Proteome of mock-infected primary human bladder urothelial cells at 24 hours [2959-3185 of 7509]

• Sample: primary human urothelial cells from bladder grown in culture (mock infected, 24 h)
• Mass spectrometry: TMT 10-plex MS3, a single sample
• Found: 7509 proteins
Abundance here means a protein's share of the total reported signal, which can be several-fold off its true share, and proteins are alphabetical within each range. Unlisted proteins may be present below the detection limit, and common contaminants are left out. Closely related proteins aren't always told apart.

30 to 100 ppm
• AAMP [C9JEH3]
• AASS [Q9UDR5]
• ACAA2 [P42765]
• ACAD10 [Q6JQN1]
• ACBD5 [Q5T8D3]
• ACOT8 [O14734]
• AFG2B [Q9BVQ7]
• AK1 [Q5T9B7]
• AKAP11 [Q9UKA4]
• AKR1B10 [O60218]
• ALDH5A1 [P51649]
• ALG2 [Q9H553]
• ANK2 [Q01484]
• AP4B1 [Q9Y6B7]
• APMAP [Q9HDC9]
• ARFGEF2 [Q9Y6D5]
• ARHGEF16 [Q5VV41]
• ARMC10 [Q8N2F6]
• ASAP2 [O43150]
• ATE1 [O95260]
• ATP5MF-PTCD1 [G3V325]
• ATR [Q13535]
• BABAM2 [Q9NXR7]
• BCKDK [O14874]
• BICD1 [Q96G01]
• BIN3 [Q9NQY0]
• C2CD5 [Q86YS7]
• CCDC43 [Q86WV7]
• CCDC51 [Q96ER9]
• CCDC9 [Q9Y3X0]
• CCZ1B [P86790]
• CDA [P32320]
• CDK17 [Q00537]
• CDK5RAP2 [Q96SN8]
• CEP350 [Q5VT06]
• CFAP36 [Q96G28]
• CHML [P26374]
• CNOT3 [O75175]
• CNOT4 [O95628]
• CPS1 [P31327]
• CRTAP [O75718]
• CTBP1 [Q13363]
• CTPS2 [Q9NRF8]
• CXADR [P78310]
• DCTN3 [O75935]
• DCTN5 [Q9BTE1]
• DDX31 [Q9H8H2]
• DDX39A [O00148]
• DDX49 [Q9Y6V7]
• DDX60 [Q8IY21]
• DHX16 [O60231]
• EDC3 [Q96F86]
• EED [O75530]
• EIF4E2 [O60573]
• EIF4EBP1 [Q13541]
• EIF4ENIF1 [Q9NRA8]
• ELL [P55199]
• EMG1 [Q92979]
• EPB41L5 [Q9HCM4]
• EPG5 [Q9HCE0]
• EXOC6B [Q9Y2D4]
• FAM169A [Q9Y6X4]
• FASTKD2 [Q9NYY8]
• FBN1 [P35555]
• FDXR [P22570]
• FKBP10 [Q96AY3]
• GALNT5 [Q7Z7M9]
• GALNT7 [Q86SF2]
• GATAD2A [Q86YP4]
• GCA [P28676]
• GCFC2 [P16383]
• GEMIN4 [P57678]
• GIT2 [Q14161]
• GMFB [P60983]
• GPKOW [Q92917]
• GTF2E1 [P29083]
• GTF2H1 [P32780]
• GUK1 [Q16774]
• GYG1 [P46976]
• hCG_1984214 [I3L0E3]
• HDHD5 [Q9BXW7]
• HEATR6 [Q6AI08]
• HEBP2 [Q9Y5Z4]
• HMGA1 [P17096]
• HMMR [O75330]
• HSD17B8 [Q92506]
• IDH3G [P51553]
• IFIT5 [Q13325]
• IKBIP [Q70UQ0]
• IMP3 [Q9NV31]
• IMPA1 [P29218]
• INTS13 [Q9NVM9]
• IRAK4 [Q9NWZ3]
• IREB2 [P48200]
• IRF2BP1 [Q8IU81]
• ISOC1 [Q96CN7]
• ITGB5 [P18084]
• KAT8 [Q9H7Z6]
• KCTD5 [Q9NXV2]
• KDM1B [Q8NB78]
• KPNA1 [P52294]
• LAMA1 [P25391]
• LANCL2 [Q9NS86]
• LLGL1 [Q15334]
• LTV1 [Q96GA3]
• MED13 [Q9UHV7]
• MED16 [Q9Y2X0]
• MED17 [Q9NVC6]
• MID1 [O15344]
• MIX23 [Q4VC31]
• MLKL [Q8NB16]
• MRPL13 [Q9BYD1]
• MRPL3 [E7ETU7]
• MRPS11 [P82912]
• MRPS18C [Q9Y3D5]
• MRPS34 [C9JJ19]
• MSRA [Q9UJ68]
• MTPAP [Q9NVV4]
• MYG1 [Q9HB07]
• NDUFB11 [Q9NX14]
• NDUFS3 [O75489]
• NF2 [P35240]
• NFKBIE [O00221]
• NFRKB [Q6P4R8]
• NFX1 [Q12986]
• NHERF2 [Q15599]
• NKIRAS2 [Q9NYR9]
• NOA1 [Q8NC60]
• NT5C [Q8TCD5]
• NUB1 [H3BM74]
• NUDCD3 [Q8IVD9]
• NUP107 [P57740]
• NUP37 [Q8NFH4]
• NUP85 [Q9BW27]
• NUTF2 [P61970]
• OCIAD1 [Q9NX40]
• OGFR [Q9NZT2]
• OPLAH [O14841]
• OSBPL10 [Q9BXB5]
• OSBPL1A [Q9BXW6]
• PCYT2 [Q99447]
• PDE4D [Q08499]
• PDHX [O00330]
• PGRMC2 [O15173]
• PHKA1 [P46020]
• PIK3C2B [O00750]
• PIK3R2 [O00459]
• POM121 [Q96HA1]
• PRCC [Q92733]
• PRKAB1 [Q9Y478]
• PSMB4 [P28070]
• PTGR2 [Q8N8N7]
• Q6ZSR9
• QNG1 [Q5T6V5]
• QRICH1 [Q2TAL8]
• RAB21 [Q9UL25]
• RAB22A [Q9UL26]
• RAB27B [O00194]
• RABGEF1 [Q9UJ41]
• RBCK1 [Q9BYM8]
• RBM6 [P78332]
• RECQL5 [O94762]
• RETSAT [Q6NUM9]
• RFTN1 [Q14699]
• RHOT2 [Q8IXI1]
• RMC1 [Q96DM3]
• RNF214 [Q8ND24]
• RPS24 [P62847]
• RPS29 [P62273]
• RRP15 [Q9Y3B9]
• SAP30BP [J3QQJ0]
• SCD [O00767]
• SCFD2 [Q8WU76]
• SEC13 [P55735]
• SEC62 [Q99442]
• SECISBP2 [Q96T21]
• SELENOO [Q9BVL4]
• SEMA4B [Q9NPR2]
• SH3RF1 [Q7Z6J0]
• SH3YL1 [Q96HL8]
• SLAIN2 [Q9P270]
• SMAP2 [Q8WU79]
• SMARCD1 [Q96GM5]
• SNAP23 [O00161]
• SNCG [O76070]
• SNX14 [Q9Y5W7]
• SPAG7 [O75391]
• SPINT2 [O43291]
• SRPK2 [P78362]
• STK4 [Q13043]
• STX12 [Q86Y82]
• SUMO3 [A8MU27]
• SYTL1 [Q8IYJ3]
• TARS2 [Q9BW92]
• TDP1 [Q9NUW8]
• TDRD3 [Q9H7E2]
• TEP1 [Q99973]
• TFE3 [P19532]
• TIAL1 [Q01085]
• TINAGL1 [Q9GZM7]
• TLE3 [H0YL70]
• TMEM43 [Q9BTV4]
• TP53BP2 [Q13625]
• TRAF2 [Q12933]
• TRIM26 [Q12899]
• TRNT1 [Q96Q11]
• TSFM [P43897]
• TTC17 [Q96AE7]
• TTC39B [Q5VTQ0]
• TUBG1 [P23258]
• UBE2G1 [P62253]
• UCKL1 [Q9NWZ5]
• URB1 [O60287]
• URB2 [Q14146]
• URI1 [O94763]
• USP13 [Q92995]
• USP34 [Q70CQ2]
• VPS26B [Q4G0F5]
• VPS51 [Q9UID3]
• WDFY1 [Q8IWB7]
• WDR33 [Q9C0J8]
• WDR48 [Q8TAF3]
• WDR74 [Q6RFH5]
• WDR81 [Q562E7]
• XPC [Q01831]
• XRCC1 [P18887]
• ZZEF1 [O43149]